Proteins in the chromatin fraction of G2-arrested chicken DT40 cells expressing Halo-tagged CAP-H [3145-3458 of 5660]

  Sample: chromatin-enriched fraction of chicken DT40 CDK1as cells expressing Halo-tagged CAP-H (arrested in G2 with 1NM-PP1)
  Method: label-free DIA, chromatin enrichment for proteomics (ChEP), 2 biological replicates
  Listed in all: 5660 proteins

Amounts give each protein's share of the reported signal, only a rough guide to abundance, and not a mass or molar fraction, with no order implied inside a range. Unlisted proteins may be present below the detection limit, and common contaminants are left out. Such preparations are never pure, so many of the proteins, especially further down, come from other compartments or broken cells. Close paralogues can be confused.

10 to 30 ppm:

| Symbol | Name |
| --- | --- |
| A0A8V0X4N2 | Eukaryotic translation initiation factor 3 subunit C N-terminal domain-containing protein |
| A0A8V0X675 | Uncharacterized protein |
| A0A8V0XIH5 | Zinc finger protein 292 |
| A0A8V0XSA0 | Calponin-homology (CH) domain-containing protein |
| A0A8V0ZRA9 | tRNA pseudouridine(55) synthase |
| A0A8V0ZSH6 | Monocarboxylate transporter 1 |
| A0A8V1A0P8 | Gypsy retrotransposon integrase-like protein 1 |
| A0A8V1A741 | Signal peptidase complex subunit 1 |
| A0A8V1A7Z6 | Hypoxia up-regulated protein 1 |
| ABR | Active breakpoint cluster region-related protein |
| ABRAXAS1 | BRCA1-A complex subunit Abraxas 1 |
| ACADL | Long-chain specific acyl-CoA dehydrogenase, mitochondrial |
| ACADS | short-chain acyl-CoA dehydrogenase |
| ACOT13 | Acyl-CoA thioesterase 13 |
| AGGF1 | Angiogenic factor with G-patch and FHA domains 1 |
| AGPS | Alkylglycerone-phosphate synthase |
| ANKMY2 | Ankyrin repeat and MYND domain containing 2 |
| AP1M1 | AP-1 complex subunit mu-1 |
| AP3D1 | Adaptor related protein complex 3 subunit delta 1 |
| APC | APC regulator of WNT signaling pathway |
| ARID5A | AT-rich interaction domain 5A |
| ARL6IP5 | PRA1 family protein 3 |
| ARMC8 | Armadillo repeat-containing protein 8 |
| ascc3 | Activating signal cointegrator 1 complex subunit 3 |
| ATP2A3 | Sarcoplasmic/endoplasmic reticulum calcium ATPase 3 |
| ATP5PB | ATP synthase subunit b |
| ATP6V0D1 | V-type proton ATPase subunit |
| ATP6V1C1 | V-type proton ATPase subunit C |
| BCAT1 | Branched-chain-amino-acid aminotransferase |
| BRCC3 | BRCA1/BRCA2-containing complex subunit 3 |
| BSDC1 | BSD domain containing 1 |
| C2H5ORF22 | Chromosome 5 open reading frame 22 |
| C3orf38 | Chromosome 3 open reading frame 38 |
| CAPN7 | Calpain 7 |
| CBFA2T2 | CBFA2/RUNX1 partner transcriptional co-repressor 2 |
| CCDC181 | Coiled-coil domain-containing protein 181 |
| CCDC47 | PAT complex subunit CCDC47 |
| CCDC71 | Coiled-coil domain containing 71 |
| CCDC88B | Coiled-coil domain containing 88C |
| CD79B | B-cell antigen receptor complex-associated protein beta chain |
| CDT1 | Chromatin licensing and DNA replication factor 1 |
| CENPP | Centromere protein P |
| CEP135 | Centrosomal protein 135 |
| CEP162 | Centrosomal protein of 162 kDa |
| CEP170 | Centrosomal protein 170 |
| CEP350 | Centrosomal protein 350 |
| CERS2 | Ceramide synthase 2 |
| CETN1 | Centrin 1 |
| CHURC1 | Protein Churchill |
| CIP2A | Protein CIP2A homolog |
| CMTR2 | Cap-specific mRNA (nucleoside-2'-O-)-methyltransferase 2 |
| CNTRL | Centriolin |
| COG7 | Conserved oligomeric Golgi complex subunit 7 |
| COMMD3 | COMM domain-containing protein 3 |
| COTL1 | Coactosin like F-actin binding protein 1 |
| COX4I1 | Cytochrome c oxidase subunit 4 |
| cpsmb7 | Proteasome subunit beta |
| CRIPT | Cysteine-rich PDZ-binding protein |
| CRYM | Ketimine reductase mu-crystallin |
| CTSA | Cathepsin A |
| DAD1 | Dolichyl-diphosphooligosaccharide--protein glycosyltransferase subunit DAD1 |
| DAP3 | Small ribosomal subunit protein mS29 |
| DCAF17 | DDB1 and CUL4 associated factor 17 |
| DCAF4L2 | DDB1- and CUL4-associated factor 4 |
| DDX59 | RNA helicase |
| DENND3 | DENN domain containing 3 |
| DERL1 | Derlin |
| DESI1 | Desumoylating isopeptidase 1 |
| DGKA | Diacylglycerol kinase |
| DIAPH2 | Diaphanous related formin 2 |
| DIAPH3 | Diaphanous related formin 3 |
| DLGAP4 | DLG associated protein 4 |
| DPF3 | Zinc finger protein DPF3 |
| DPH2 | 2-(3-amino-3-carboxypropyl)histidine synthase subunit 2 |
| DPP9 | Dipeptidyl peptidase 9 |
| DSP | Desmoplakin |
| DTWD1 | tRNA-uridine aminocarboxypropyltransferase 1 |
| DVL2 | Dishevelled segment polarity protein 3 |
| E2F2 | E2F transcription factor 2 |
| E2F8 | Transcription factor E2F8 |
| EEF1AKMT1 | EEF1A lysine methyltransferase 1 |
| EGLN1 | hypoxia-inducible factor-proline dioxygenase |
| EIF2D | Eukaryotic translation initiation factor 2D |
| EIF4ENIF1 | Eukaryotic translation initiation factor 4E nuclear import factor 1 |
| ELP3 | Elongator complex protein 3 |
| EMC1 | ER membrane protein complex subunit 1 |
| EMC2 | ER membrane protein complex subunit 2 |
| EPS15L1 | Epidermal growth factor receptor substrate 15-like 1 |
| ERICH1 | Glutamate rich 1 |
| ERN1 | non-specific serine/threonine protein kinase |
| EXOC2 | Exocyst complex component 2 |
| FAM129A | Family with sequence similarity 129 member A |
| FBLN1 | Fibulin-1 |
| FBXO5 | F-box protein 5 |
| FKBP15 | peptidylprolyl isomerase |
| FNBP1 | Formin binding protein 1 |
| FOXJ3 | Forkhead box J2 |
| FRA10AC1 | FRA10A associated CGG repeat 1 |
| FTH | Ferritin heavy chain |
| FUK | Fucose kinase |
| FZR1 | Fizzy/cell division cycle 20 related 1 |
| G3BP2 | G3BP stress granule assembly factor 2 |
| GABARAPL2 | GABA type A receptor associated protein like 2 |
| GAPVD1 | GTPase activating protein and VPS9 domains 1 |
| GCOG8 | Conserved oligomeric Golgi complex subunit 8 |
| GFM1 | Elongation factor G, mitochondrial |
| GLS2 | glutaminase |
| GOLGA4 | Golgin A4 |
| GORASP2 | Golgi reassembly stacking protein 2 |
| GPD1L | Glycerol-3-phosphate dehydrogenase |
| GTF2A1 | General transcription facter IIA subunit 1 variant 1 |
| HADH | 3-hydroxyacyl-CoA dehydrogenase |
| HIBADH | 3-hydroxyisobutyrate dehydrogenase |
| HINFP | Histone H4 transcription factor |
| HINT2 | Adenosine 5'-monophosphoramidase HINT1 |
| HIP1 | Huntingtin interacting protein 1 |
| HIP1R | Huntingtin interacting protein 1 related |
| HK1 | hexokinase |
| HOOK1 | Hook microtubule tethering protein 1 |
| HPS6 | HPS6 biogenesis of lysosomal organelles complex 2 subunit 3 |
| HSF1 | Heat shock factor protein 1 |
| HSF3 | Heat shock factor protein 3 |
| IAH1 | Isoamyl acetate-hydrolyzing esterase 1 homolog |
| ICE2 | Interactor of little elongation complex ELL subunit 2 |
| IDH3B | Isocitrate dehydrogenase |
| IKBKAP | Elongator complex protein 1 |
| ILK | Scaffold protein ILK |
| IQGAP2 | IQ motif containing GTPase activating protein 2 |
| ITCH | E3 ubiquitin-protein ligase |
| JUP | Junction plakoglobin |
| KBTBD2 | Kelch repeat and BTB domain containing 2 |
| KDM8 | Lysine demethylase 8 |
| KDSR | 3-dehydrosphinganine reductase |
| KIAA0753 | KIAA0753 |
| KIAA2013 | KIAA2013 |
| KIF4 | Chromosome-associated kinesin KIF4 |
| KMT5A | [histone H4]-lysine(20) N-methyltransferase |
| L3HYPDH | trans-L-3-hydroxyproline dehydratase |
| LACTB2 | Endoribonuclease LACTB2 |
| LASP1 | LIM and SH3 domain protein 1 |
| LIMS1 | LIM domain-containing protein |
| LIMS2 | LIM domain-containing protein |
| LIN37 | Protein lin-37 homolog |
| LMNAL | Lamin-L(III) |
| LOC100858626 | Zinc finger AN1-type containing 2B |
| LOC100859468 | SLAIN motif-containing protein-like |
| LOC107049501 | Astrocytic phosphoprotein PEA-15 |
| LOC107050559 | Fructose-bisphosphate aldolase |
| LOC107051449 | Beta-arrestin-1 |
| LOC121106455 | Ataxin 1 |
| LOC121108665 | C2H2-type domain-containing protein |
| LOC121112980 | Cleavage/polyadenylation specificity factor A subunit C-terminal domain-containing protein |
| LOC374195 | DNA helicase |
| LOC416530 | Uncharacterized protein |
| LPIN2 | phosphatidate phosphatase |
| LRPAP1 | LDL receptor related protein associated protein 1 |
| LSM14B | LSM family member 14B |
| LYN | Tyrosine-protein kinase |
| MAF1 | Repressor of RNA polymerase III transcription MAF1 homolog |
| MATK | Tyrosine-protein kinase |
| MBTD1 | Mbt domain containing 1 |
| MCRIP1 | Mapk-regulated corepressor-interacting protein 1 |
| MED10 | Mediator of RNA polymerase II transcription subunit 10 |
| MED13L | Mediator of RNA polymerase II transcription subunit 13 |
| METTL18 | protein-histidine N-methyltransferase |
| MFF | Mitochondrial fission factor |
| MIB1 | RING-type E3 ubiquitin transferase |
| MIER1 | Mesoderm induction early response protein 1 |
| MIOS | Meiosis regulator for oocyte development |
| MPLKIP | M-phase specific PLK1 interacting protein |
| MRPL28 | Large ribosomal subunit protein bL28m |
| MRPS23 | Mitochondrial ribosomal protein S23 |
| MYH11 | Myosin-11 |
| MYH7B | Myosin, heavy chain 7B, cardiac muscle, beta |
| N4BP2 | NEDD4 binding protein 2 |
| NCAM1 | Neural cell adhesion molecule 1 |
| NCKIPSD | NCK interacting protein with SH3 domain |
| NCOA1 | Nuclear receptor coactivator |
| NHLRC2 | NHL repeat-containing protein 2 |
| NMRAL1 | NmrA-like family domain-containing protein 1 |
| NMT1 | Glycylpeptide N-tetradecanoyltransferase |
| NNT | proton-translocating NAD(P)(+) transhydrogenase |
| NR1H3 | Nuclear receptor subfamily 1 group H member 3 |
| ORC4 | Origin recognition complex subunit 4 |
| ORC6 | Origin recognition complex subunit 6 |
| PAPD4 | Terminal nucleotidyltransferase 2 |
| PDCD7 | Programmed cell death 7 |
| PDHA2 | Pyruvate dehydrogenase E1 component subunit alpha |
| PDHX | Dihydrolipoamide acetyltransferase component of pyruvate dehydrogenase complex |
| PDK3 | Protein-serine/threonine kinase |
| PDXP | Pyridoxal phosphatase |
| PFDN4 | Prefoldin subunit 4 |
| PFKFB2 | 6-phosphofructo-2-kinase/fructose-2,6-bisphosphatase 2 |
| PGGT1B | Geranylgeranyl transferase type-1 subunit beta |
| PGRMC2 | Progesterone receptor membrane component 2 |
| PIK3R4 | non-specific serine/threonine protein kinase |
| PITPNM2 | Phosphatidylinositol transfer protein membrane associated 2 |
| PLEKHF2 | Pleckstrin homology domain-containing family F member 2 |
| PM20D2 | Peptidase M20 domain-containing protein 2 |
| PNPO | pyridoxal 5'-phosphate synthase |
| PPP1R2 | Protein phosphatase 1 regulatory inhibitor subunit 2 |
| PPP1R36 | Zinc finger and BTB domain containing 1 |
| PRKCI | Protein kinase C |
| PSMB4 | Proteasome subunit beta |
| PSMG2 | Proteasome assembly chaperone 2 |
| QSER1 | Glutamine and serine rich 1 |
| R3HDM2 | R3H domain containing 2 |
| RAB8A | Ras-related protein Rab-8A |
| RABEPK | Rab9 effector protein with kelch motifs |
| RABGAP1L | Rab GTPase-activating protein 1-like |
| RAD51AP1 | RAD51 associated protein 1 |
| RB1 | Retinoblastoma-associated protein |
| RFX5 | Regulatory factor X5 |
| RIC8A | Chaperone Ric-8A |
| RILPL2 | RILP-like protein 2 |
| RMND5A | Required for meiotic nuclear division 5 homolog A |
| RNASEH1 | Ribonuclease H1 |
| RNF114 | RING-type E3 ubiquitin transferase |
| RNLS | Renalase, FAD-dependent amine oxidase |
| RNPEP | Arginyl aminopeptidase |
| RPL29 | 60S ribosomal protein L29 |
| RPL37A | Large ribosomal subunit protein eL43 |
| RPS29 | Small ribosomal subunit protein uS14 |
| RXRA | Retinoic acid receptor RXR |
| SAR1B | GTP-binding protein SAR1b |
| SATB1 | DNA-binding protein SATB |
| SBNO2 | Strawberry notch homolog 2 |
| SCFD1 | Sec1 family domain containing 1 |
| SCP2 | Sterol carrier protein 2 |
| SDE2 | Replication stress response regulator SDE2 |
| SEC61A1 | SEC61 translocon subunit alpha 1 |
| SEC63 | SEC63 homolog, protein translocation regulator |
| SENP7 | Thioredoxin like 4B |
| SEPTIN5 | Septin |
| SERHL | Serine hydrolase-like (pseudo |
| SESN1 | Sestrin 1 |
| SETD7 | Histone-lysine N-methyltransferase SETD7 |
| SGK3 | Serum/glucocorticoid regulated kinase family, member 3 |
| SGTA | Small glutamine rich tetratricopeptide repeat containing alpha |
| SH3RF3 | RING-type E3 ubiquitin transferase |
| SHOC2 | Leucine-rich repeat protein SHOC-2 |
| SIRT2 | NAD-dependent protein deacetylase sirtuin-2 |
| SIRT6 | protein acetyllysine N-acetyltransferase |
| SLC25A13 | Solute carrier family 25 member 13 |
| SLC43A3 | Solute carrier family 43 member 3 |
| SLC7A5 | Solute carrier family 7 member 5 |
| SNAP29 | Synaptosomal-associated protein 29 |
| SNRNP35 | U11/U12 small nuclear ribonucleoprotein 35 kDa protein |
| SNX17 | Sorting nexin-17 |
| SPATA20 | Spermatogenesis associated 20 |
| SPHK1 | Sphingosine kinase 1 |
| SRF | Serum response factor |
| SRP19 | Signal recognition particle 19 kDa protein |
| SRP54 | Signal recognition particle 54 kDa protein |
| SRR | L-serine ammonia-lyase |
| SSFA2 | ITPR interacting domain containing 2 |
| STARD4 | StAR related lipid transfer domain containing 4 |
| STN1 | CST complex subunit STN1 |
| SUB1 | Activated RNA polymerase II transcriptional coactivator p15 |
| SUCLA2 | Succinate--CoA ligase |
| SUCLG2 | Succinate--CoA ligase |
| SZRD1 | SUZ RNA-binding domain-containing |
| TACC1 | Transforming acidic coiled-coil-containing protein C-terminal domain-containing protein |
| TADA2A | Transcriptional adapter |
| TAF8 | Transcription initiation factor TFIID subunit 8 |
| TAOK1 | non-specific serine/threonine protein kinase |
| TFRC | Transferrin receptor protein 1 |
| TK1 | Thymidine kinase, cytosolic |
| TLE4 | Transducin like enhancer of split 4 |
| TM9SF3 | Transmembrane 9 superfamily member |
| TMCO1 | Calcium load-activated calcium channel |
| TMEM263 | Transmembrane protein 263 |
| TMX2 | Thioredoxin related transmembrane protein 2 |
| TNFAIP8L1 | Tumor necrosis factor alpha-induced protein 8-like protein 1 |
| TNRC6A | Trinucleotide repeat containing adaptor 6A |
| TNRC6B | Trinucleotide repeat containing adaptor 6B |
| TPRKB | TP53RK binding protein |
| TRABD | TraB domain containing |
| TRAPPC5 | Trafficking protein particle complex subunit 5 |
| TRIM39.2 | Tripartite motif containing 39.2 |
| TRIM41 | Tripartite motif containing 41 |
| TSEN54 | tRNA splicing endonuclease subunit 54 |
| TSSC1 | Tumor suppressing subtransferable candidate 1 |
| TTC1 | Tetratricopeptide repeat domain 1 |
| TTC3 | RING-type E3 ubiquitin transferase |
| TXNL4A | Thioredoxin like 4A |
| TXNRD1 | thioredoxin-disulfide reductase |
| UBAP2 | Ubiquitin associated protein 2 |
| UBE4A | Ubiquitin conjugation factor E4 A |
| UFSP2 | Ufm1-specific protease 2 |
| UQCRC1 | Ubiquinol-cytochrome c reductase core protein 1 |
| USP20 | Ubiquitin carboxyl-terminal hydrolase |
| VASP | Vasodilator stimulated phosphoprotein |
| VIPAS39 | Spermatogenesis-defective protein 39 homolog |
| VPS13D | Vacuolar protein sorting 13 homolog D |
| VPS33B | Vacuolar protein sorting-associated protein 33B |
| WASF2 | Wiskott-Aldrich syndrome protein family member |
| WDR44 | WD repeat-containing protein 44 |
| WDR89 | WD repeat-containing protein 89 |
| WEE1 | Wee1-like protein kinase |
| YAF2 | YY1 associated factor 2 |
| ZBTB17 | Zinc finger and BTB domain containing 17 |
| ZC3H4 | Zinc finger CCCH-type containing 4 |
| ZC4H2 | Zinc finger C4H2-type containing |
| ZCCHC17 | Zinc finger CCHC domain-containing protein 17 |
| ZCCHC6 | RNA uridylyltransferase |
| ZFYVE21 | Zinc finger FYVE-type containing 21 |
| ZNF131 | Zinc finger protein 131 |
| ZNF346 | Zinc finger protein 346 |
| ZNF593 | Zinc finger protein 593 |
| ZNF646 | C2H2-type domain-containing protein |
| ZNF800 | Zinc finger protein 800 |
| ZNF839 | Zinc finger protein 839 |
| ZYX | Zyxin |